== Small molecules identified in holy basil (Ocimum tenuiflorum) leaves by untargeted LC-MS/MS ==

Leaves of holy basil, Ocimum tenuiflorum, were extracted and analysed by reverse-phase LC-MS/MS in positive ion mode. This aromatic mint-family herb is rich in methoxylated phenylpropanoids and flavonoids. Compounds were named by matching fragment spectra to reference libraries, so the list covers only a few well-matched molecules.

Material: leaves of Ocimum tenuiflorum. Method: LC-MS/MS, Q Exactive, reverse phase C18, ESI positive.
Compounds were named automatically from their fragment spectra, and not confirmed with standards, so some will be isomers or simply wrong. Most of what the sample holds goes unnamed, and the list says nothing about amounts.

3,4-Dimethoxybenzaldehyde; 3,4-Dimethoxycinnamic acid; 5-Demethylnobiletin; Dihydroactinidiolide; Loliolide.

Three of the compounds carry several methoxy groups: 3,4-dimethoxybenzaldehyde, 3,4-dimethoxycinnamic acid and a polymethoxylated flavone. Such compounds are typical of basils. The flavone match could equally be an isomer, because Lamiaceae make many polymethoxyflavones of the same mass.